**Chromatin-bound proteins of wild-type human HEK293 cells (rows 1–224 of 4487)**

Human HEK293 cells were fractionated to collect the proteins bound to chromatin, which were then quantified by data-independent acquisition mass spectrometry. These cells carry intact ATG7, the E1-like enzyme needed to lipidate LC3 and build autophagosomes. They are the autophagy-proficient reference in a study of how autophagy affects genome stability and nucleic acid metabolism.

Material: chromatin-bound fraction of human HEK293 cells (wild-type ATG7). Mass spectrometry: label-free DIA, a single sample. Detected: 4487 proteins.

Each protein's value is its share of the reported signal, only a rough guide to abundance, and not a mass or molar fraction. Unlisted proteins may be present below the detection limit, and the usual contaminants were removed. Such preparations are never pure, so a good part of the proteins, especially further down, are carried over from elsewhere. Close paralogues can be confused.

rank,gene,protein,amount (%),known location
1,HNRNPA2B1,Heterogeneous nuclear ribonucleoproteins A2/B1,3.3,nucleus and nucleoplasm
2,HNRNPM,Heterogeneous nuclear ribonucleoprotein M,1.8,nucleus and nucleolus
3,HNRNPA1,Heterogeneous nuclear ribonucleoprotein A1,1.4,nucleus and cytoplasm
4,HNRNPC,Heterogeneous nuclear ribonucleoproteins C1/C2,1.4,nucleus
5,DHX9,ATP-dependent RNA helicase A,1.2,nucleus and nucleoplasm
6,NPM1,Nucleophosmin,1.2,nucleus and nucleolus
7,H2BC15,Histone H2B type 1-N,1,nucleus and chromosome
8,H2BC12,Histone H2B type 1-K,1,nucleus and chromosome
9,H2BC13,Histone H2B type 1-L,1,nucleus and chromosome
10,H2BC14,Histone H2B type 1-M,1,nucleus and chromosome
11,H2BC12L,Histone H2B type F-S,1,nucleus and chromosome
12,H2BC9,Histone H2B type 1-H,1,nucleus and chromosome
13,H2BC5,Histone H2B type 1-D,1,nucleus and chromosome
14,H2BC18,Histone H2B type 2-F,1,nucleus and chromosome
15,H2BC4,Histone H2B type 1-C/E/F/G/I,1,nucleus and chromosome
16,PARP1,Poly [ADP-ribose] polymerase 1,0.97,chromosome and nucleus
17,ACTB,"Actin, cytoplasmic 1",0.96,cytoplasm and cytoskeleton
18,ACTG1,"Actin, cytoplasmic 2",0.96,cytoplasm and cytoskeleton
19,DDX21,Nucleolar RNA helicase 2,0.95,nucleus and nucleolus
20,SNRNP200,U5 small nuclear ribonucleoprotein 200 kDa helicase,0.8,nucleus
21,NCL,Nucleolin,0.75,nucleus and nucleolus
22,H4C1,Histone H4,0.75,nucleus and chromosome
23,H1-2,Histone H1.2,0.75,nucleus and chromosome
24,H1-3,Histone H1.3,0.75,nucleus and chromosome
25,H1-4,Histone H1.4,0.75,nucleus and chromosome
26,HNRNPK,Heterogeneous nuclear ribonucleoprotein K,0.74,cytoplasm and nucleus
27,PRPF8,Pre-mRNA-processing-splicing factor 8,0.61,nucleus
28,HSPA1B,Heat shock 70 kDa protein 1B,0.6,cytoplasm and cytoskeleton
29,HSPA1A,Heat shock 70 kDa protein 1A,0.6,cytoplasm and nucleus
30,HNRNPA3,Heterogeneous nuclear ribonucleoprotein A3,0.59,nucleus
31,ACTBL2,Beta-actin-like protein 2,0.57,cytoplasm and cytoskeleton
32,HNRNPR,Heterogeneous nuclear ribonucleoprotein R,0.57,nucleus and microsome
33,LMNB1,Lamin-B1,0.54,nucleus
34,HNRNPD,Heterogeneous nuclear ribonucleoprotein D0,0.49,nucleus and cytoplasm
35,HNRNPL,Heterogeneous nuclear ribonucleoprotein L,0.47,nucleus and nucleoplasm
36,ILF3,Interleukin enhancer-binding factor 3,0.46,nucleus and nucleolus
37,EFTUD2,116 kDa U5 small nuclear ribonucleoprotein component,0.46,nucleus
38,XRCC6,X-ray repair cross-complementing protein 6,0.45,nucleus and chromosome
39,SRSF1,Serine/arginine-rich splicing factor 1,0.44,cytoplasm and nucleus
40,ILF2,Interleukin enhancer-binding factor 2,0.44,nucleus and nucleolus
41,MATR3,Matrin-3,0.43,nucleus
42,MKI67,Proliferation marker protein Ki-67,0.42,chromosome and nucleus
43,HNRNPU,Heterogeneous nuclear ribonucleoprotein U,0.4,nucleus and chromosome
44,SPTAN1,"Spectrin alpha chain, non-erythrocytic 1",0.38,cytoplasm and cytoskeleton
45,MACROH2A1,Core histone macro-H2A.1,0.38,nucleus and chromosome
46,SRRM2,Serine/arginine repetitive matrix protein 2,0.35,nucleus
47,DDX5,Probable ATP-dependent RNA helicase DDX5,0.34,nucleus and nucleolus
48,TOP2A,DNA topoisomerase 2-alpha,0.33,cytoplasm and nucleus
49,EIF4A3,Eukaryotic initiation factor 4A-III,0.32,nucleus and cytoplasm
50,ELAVL1,ELAV-like protein 1,0.31,cytoplasm and nucleus
51,NONO,Non-POU domain-containing octamer-binding protein,0.31,nucleus and nucleolus
52,PRKDC,DNA-dependent protein kinase catalytic subunit,0.3,nucleus and nucleolus
53,MCM2,DNA replication licensing factor MCM2,0.3,nucleus and chromosome
54,SNRPD3,Small nuclear ribonucleoprotein Sm D3,0.3,cytoplasm and cytosol
55,HNRNPH1,Heterogeneous nuclear ribonucleoprotein H,0.29,nucleus and nucleoplasm
56,KRT8,"Keratin, type II cytoskeletal 8",0.29,cytoplasm and nucleus
57,LMNB2,Lamin-B2,0.29,nucleus
58,HNRNPDL,Heterogeneous nuclear ribonucleoprotein D-like,0.28,nucleus and cytoplasm
59,H2AZ1,Histone H2A.Z,0.28,nucleus and chromosome
60,H2AZ2,Histone H2A.V,0.28,nucleus and chromosome
61,TPR,Nucleoprotein TPR,0.27,nucleus and nuclear pore complex
62,MYBBP1A,Myb-binding protein 1A,0.26,cytoplasm and nucleus
63,DDX17,Probable ATP-dependent RNA helicase DDX17,0.26,nucleus and nucleolus
64,MCM5,DNA replication licensing factor MCM5,0.26,nucleus and chromosome
65,H2BC21,Histone H2B type 2-E,0.26,nucleus and chromosome
66,H2BC17,Histone H2B type 1-O,0.26,nucleus and chromosome
67,H2BC3,Histone H2B type 1-B,0.26,nucleus and chromosome
68,H2BC11,Histone H2B type 1-J,0.26,nucleus and chromosome
69,XRCC5,X-ray repair cross-complementing protein 5,0.25,nucleus and nucleolus
70,SPTBN1,"Spectrin beta chain, non-erythrocytic 1",0.25,cytoplasm and cytoskeleton
71,NOP2,28S rRNA (cytosine(4447)-C(5))-methyltransferase,0.25,nucleus and nucleolus
72,SF3B3,Splicing factor 3B subunit 3,0.24,nucleus
73,SF3B2,Splicing factor 3B subunit 2,0.24,nucleus
74,PTBP1,Polypyrimidine tract-binding protein 1,0.24,nucleus
75,DEK,Protein DEK,0.23,nucleus
76,SRSF9,Serine/arginine-rich splicing factor 9,0.23,nucleus
77,SFPQ,"Splicing factor, proline- and glutamine-rich",0.23,nucleus and cytoplasm
78,TOP1,DNA topoisomerase 1,0.23,nucleus and nucleolus
79,SMC1A,Structural maintenance of chromosomes protein 1A,0.22,nucleus and chromosome
80,FBL,rRNA 2'-O-methyltransferase fibrillarin,0.22,nucleus and nucleolus
81,SYNCRIP,Heterogeneous nuclear ribonucleoprotein Q,0.22,cytoplasm and microsome
82,RBM14,RNA-binding protein 14,0.22,nucleus and nucleolus
83,TOP2B,DNA topoisomerase 2-beta,0.21,nucleus and nucleolus
84,GTPBP4,GTP-binding protein 4,0.2,nucleus and nucleolus
85,SMARCA5,SWI/SNF-related matrix-associated actin-dependent regulator of chromatin subfamily A member 5,0.2,nucleus and chromosome
86,MCM7,DNA replication licensing factor MCM7,0.2,nucleus and chromosome
87,SNRNP70,U1 small nuclear ribonucleoprotein 70 kDa,0.2,nucleus and nucleoplasm
88,SF3B1,Splicing factor 3B subunit 1,0.19,nucleus
89,RANBP2,E3 SUMO-protein ligase RanBP2,0.19,nucleus and nuclear pore complex
90,GTF2I,General transcription factor II-I,0.19,cytoplasm and nucleus
91,PDCD11,Protein RRP5 homolog,0.19,nucleus and nucleolus
92,TBL3,Transducin beta-like protein 3,0.19,nucleus and nucleolus
93,MCM6,DNA replication licensing factor MCM6,0.19,nucleus and chromosome
94,NUMA1,Nuclear mitotic apparatus protein 1,0.19,nucleus and nucleoplasm
95,MDN1,Midasin,0.18,nucleus and nucleolus
96,LMNA,Prelamin-A/C,0.18,nucleus and nucleoplasm
97,UBTF,Nucleolar transcription factor 1,0.18,nucleus and nucleolus
98,PRPF19,Pre-mRNA-processing factor 19,0.18,nucleus and nucleoplasm
99,ALYREF,THO complex subunit 4,0.18,nucleus and cytoplasm
100,DDX23,Probable ATP-dependent RNA helicase DDX23,0.18,nucleus and chromosome
101,FBLL1,RNA 2'-O-methyltransferase FBLL1,0.17,nucleus and nucleolus
102,NOP58,Nucleolar protein 58,0.17,nucleus and nucleolus
103,CHD4,Chromodomain-helicase-DNA-binding protein 4,0.17,nucleus and cytoplasm
104,DDB1,DNA damage-binding protein 1,0.17,cytoplasm and nucleus
105,MDC1,Mediator of DNA damage checkpoint protein 1,0.17,nucleus and chromosome
106,NUP93,Nuclear pore complex protein Nup93,0.17,nucleus and nuclear pore complex
107,DDX39B,Spliceosome RNA helicase DDX39B,0.17,nucleus and cytoplasm
108,PRPF6,Pre-mRNA-processing factor 6,0.16,nucleus and nucleoplasm
109,SF3A1,Splicing factor 3A subunit 1,0.16,nucleus
110,MCM3,DNA replication licensing factor MCM3,0.16,nucleus and chromosome
111,NAT10,RNA cytidine acetyltransferase,0.16,nucleus and nucleolus
112,DSP,Desmoplakin,0.16,cell junction and desmosome
113,SNRNP40,U5 small nuclear ribonucleoprotein 40 kDa protein,0.16,nucleus
114,MYH9,Myosin-9,0.16,cytoplasm and cytoskeleton
115,HNRNPUL2,Heterogeneous nuclear ribonucleoprotein U-like protein 2,0.15,nucleus
116,SNRPGP15,Putative small nuclear ribonucleoprotein G-like protein 15,0.15,nucleus
117,SNRPG,Small nuclear ribonucleoprotein G,0.15,cytoplasm and cytosol
118,DDX18,ATP-dependent RNA helicase DDX18,0.15,nucleus and nucleolus
119,SNRPD2,Small nuclear ribonucleoprotein Sm D2,0.15,cytoplasm and cytosol
120,KRT18,"Keratin, type I cytoskeletal 18",0.14,nucleus and cytoplasm
121,RUVBL2,RuvB-like 2,0.14,nucleus and nucleoplasm
122,U2AF2,Splicing factor U2AF 65 kDa subunit,0.14,nucleus
123,PLEC,Plectin,0.14,cytoplasm and cytoskeleton
124,STRBP,Spermatid perinuclear RNA-binding protein,0.14,cytoplasm
125,KPNA2,Importin subunit alpha-1,0.14,cytoplasm and nucleus
126,HEATR1,HEAT repeat-containing protein 1,0.14,nucleus and nucleolus
127,SNRPE,Small nuclear ribonucleoprotein E,0.14,cytoplasm and cytosol
128,TRIM28,Transcription intermediary factor 1-beta,0.14,nucleus
129,HSPA8,Heat shock cognate 71 kDa protein,0.13,cytoplasm and melanosome
130,BAZ1B,Tyrosine-protein kinase BAZ1B,0.13,nucleus
131,MRTO4,mRNA turnover protein 4 homolog,0.13,nucleus and nucleolus
132,RALY,RNA-binding protein Raly,0.13,nucleus
133,SON,Protein SON,0.13,nucleus
134,TCOF1,Treacle protein,0.13,nucleus and nucleolus
135,SNRPA1,U2 small nuclear ribonucleoprotein A',0.13,nucleus
136,MCM4,DNA replication licensing factor MCM4,0.13,nucleus and chromosome
137,DDX3X,ATP-dependent RNA helicase DDX3X,0.13,cell membrane and nucleus
138,RPL7,Large ribosomal subunit protein uL30,0.13,cytoplasm
139,WDR3,WD repeat-containing protein 3,0.13,nucleus and nucleolus
140,WDR75,WD repeat-containing protein 75,0.13,nucleus and nucleolus
141,RPL7A,Large ribosomal subunit protein eL8,0.13,cytoplasm
142,SNU13,NHP2-like protein 1,0.13,nucleus and nucleolus
143,RPS3,Small ribosomal subunit protein uS3,0.12,cytoplasm and nucleus
144,SMC3,Structural maintenance of chromosomes protein 3,0.12,nucleus and chromosome
145,DDX47,Probable ATP-dependent RNA helicase DDX47,0.12,nucleus and nucleolus
146,NUP205,Nuclear pore complex protein Nup205,0.12,nucleus and nuclear pore complex
147,RAD50,DNA repair protein RAD50,0.12,nucleus and chromosome
148,WDR36,WD repeat-containing protein 36,0.12,nucleus and nucleolus
149,VDAC1,Non-selective voltage-gated ion channel VDAC1,0.12,mitochondrion and cell membrane
150,RUVBL1,RuvB-like 1,0.12,nucleus and nucleoplasm
151,NUP98,Nuclear pore complex protein Nup98-Nup96,0.12,nucleus and nuclear pore complex
152,SPEN,Msx2-interacting protein,0.12,nucleus
153,DHX15,ATP-dependent RNA helicase DHX15,0.12,nucleus and nucleolus
154,MTREX,Exosome RNA helicase MTR4,0.12,nucleus and nucleoplasm
155,PWP2,Periodic tryptophan protein 2 homolog,0.12,nucleus and nucleolus
156,NOC2L,Nucleolar complex protein 2 homolog,0.12,nucleus and nucleoplasm
157,UNC45A,Protein unc-45 homolog A,0.11,cytoplasm and perinuclear region
158,RPS14,Small ribosomal subunit protein uS11,0.11,cytoplasm and nucleus
159,ADAR,Double-stranded RNA-specific adenosine deaminase,0.11,cytoplasm and nucleus
160,THOC2,THO complex subunit 2,0.11,nucleus and cytoplasm
161,POLR1A,DNA-directed RNA polymerase I subunit RPA1,0.11,nucleus and nucleolus
162,MAGOHB,Protein mago nashi homolog 2,0.11,nucleus
163,MAGOH,Protein mago nashi homolog,0.11,nucleus and cytoplasm
164,GNL3,Guanine nucleotide-binding protein-like 3,0.11,nucleus and nucleolus
165,NOL11,Nucleolar protein 11,0.11,nucleus and nucleolus
166,PPIB,Peptidyl-prolyl cis-trans isomerase B,0.11,virion and endoplasmic reticulum
167,RPL18,Large ribosomal subunit protein eL18,0.11,cytoplasm and cytosol
168,SUPT16H,FACT complex subunit SPT16,0.11,nucleus and chromosome
169,NOLC1,Nucleolar and coiled-body phosphoprotein 1,0.1,nucleus and nucleolus
170,FLNA,Filamin-A,0.1,cytoplasm and cell cortex
171,NOP56,Nucleolar protein 56,0.1,nucleus and nucleolus
172,LRRC59,Leucine-rich repeat-containing protein 59,0.1,microsome membrane and endoplasmic reticulum
173,BCLAF1,Bcl-2-associated transcription factor 1,0.1,cytoplasm and nucleus
174,UTP14A,U3 small nucleolar RNA-associated protein 14 homolog A,0.1,nucleus and nucleolus
175,HNRNPA0,Heterogeneous nuclear ribonucleoprotein A0,0.1,nucleus
176,KPNB1,Importin subunit beta-1,0.1,cytoplasm and nucleus
177,SMCHD1,Structural maintenance of chromosomes flexible hinge domain-containing protein 1,0.099,chromosome
178,EEF1A1,Elongation factor 1-alpha 1,0.099,cytoplasm and nucleus
179,EEF1A1P5,Putative elongation factor 1-alpha-like 3,0.099,cytoplasm
180,RPL4,Large ribosomal subunit protein uL4,0.099,cytoplasm
181,DKC1,H/ACA ribonucleoprotein complex subunit DKC1,0.099,nucleus and nucleolus
182,RAN,GTP-binding nuclear protein Ran,0.098,nucleus and cytoplasm
183,RPL22,Large ribosomal subunit protein eL22,0.098,cytoplasm
184,POLR2A,DNA-directed RNA polymerase II subunit RPB1,0.098,nucleus and cytoplasm
185,WDR43,WD repeat-containing protein 43,0.098,nucleus and nucleolus
186,POLR2B,DNA-directed RNA polymerase II subunit RPB2,0.097,nucleus
187,CDC5L,Cell division cycle 5-like protein,0.096,nucleus and cytoplasm
188,PNN,Pinin,0.096,nucleus and cell junction
189,SRSF6,Serine/arginine-rich splicing factor 6,0.095,nucleus
190,VDAC2,Non-selective voltage-gated ion channel VDAC2,0.094,mitochondrion and membrane
191,DNMT1,DNA (cytosine-5)-methyltransferase 1,0.092,nucleus
192,ZNF638,Zinc finger protein 638,0.092,nucleus
193,RBM25,RNA-binding protein 25,0.092,nucleus and cytoplasm
194,RIF1,Telomere-associated protein RIF1,0.092,nucleus and chromosome
195,GTF3C1,General transcription factor 3C polypeptide 1,0.091,nucleus
196,SUGP2,SURP and G-patch domain-containing protein 2,0.091,nucleus
197,DDX46,Probable ATP-dependent RNA helicase DDX46,0.091,nucleus and cajal body
198,USP39,Ubiquitin carboxyl-terminal hydrolase 39,0.09,nucleus
199,NKRF,NF-kappa-B-repressing factor,0.09,nucleus and nucleolus
200,SUPT6H,Transcription elongation factor SPT6,0.089,nucleus
201,SAFB,Scaffold attachment factor B1,0.089,nucleus
202,PSIP1,PC4 and SFRS1-interacting protein,0.088,nucleus
203,EIF6,Eukaryotic translation initiation factor 6,0.088,cytoplasm and nucleus
204,RACK1,Small ribosomal subunit protein RACK1,0.088,cell membrane and cytoplasm
205,PCNA,Proliferating cell nuclear antigen,0.086,nucleus
206,SF3A3,Splicing factor 3A subunit 3,0.084,nucleus
207,ATP5F1B,"ATP synthase F(1) complex subunit beta, mitochondrial",0.084,mitochondrion
208,NUP107,Nuclear pore complex protein Nup107,0.084,nucleus and nuclear pore complex
209,UHRF1,E3 ubiquitin-protein ligase UHRF1,0.083,nucleus
210,SRSF7,Serine/arginine-rich splicing factor 7,0.083,nucleus and cytoplasm
211,RPL10A,Large ribosomal subunit protein uL1,0.083,cytoplasm
212,DBN1,Drebrin,0.083,cytoplasm and cell projection
213,KRR1,KRR1 small subunit processome component homolog,0.082,nucleus and nucleolus
214,ACTL6A,Actin-like protein 6A,0.082,nucleus
215,PELP1,"Proline-, glutamic acid- and leucine-rich protein 1",0.082,nucleus and nucleolus
216,PCBP2,Poly(rC)-binding protein 2,0.082,nucleus and cytoplasm
217,PBRM1,Protein polybromo-1,0.081,nucleus
218,RANGAP1,Ran GTPase-activating protein 1,0.081,cytoplasm and nucleus
219,RBM28,RNA-binding protein 28,0.081,nucleus and nucleolus
220,NEFM,Neurofilament medium polypeptide,0.08,cytoplasm and cytoskeleton
221,RNPS1,RNA-binding protein with serine-rich domain 1,0.079,nucleus and cytoplasm
222,NUP133,Nuclear pore complex protein Nup133,0.078,nucleus and nuclear pore complex
223,NVL,Nuclear valosin-containing protein-like,0.078,nucleus and nucleoplasm
224,THRAP3,Thyroid hormone receptor-associated protein 3,0.078,nucleus and nucleoplasm

The top of the list is dominated by heterogeneous nuclear ribonucleoproteins, core and linker histones, splicing factors and nucleolar proteins such as nucleophosmin, nucleolin and DDX21, as expected for a chromatin fraction. Vimentin ranks first, which is common in crude chromatin pellets because insoluble intermediate filaments sediment with nuclei. The many histone H2B variants share one value because their near-identical sequences cannot be told apart by peptides. Values are each protein's share of the total measured intensity, not absolute amounts.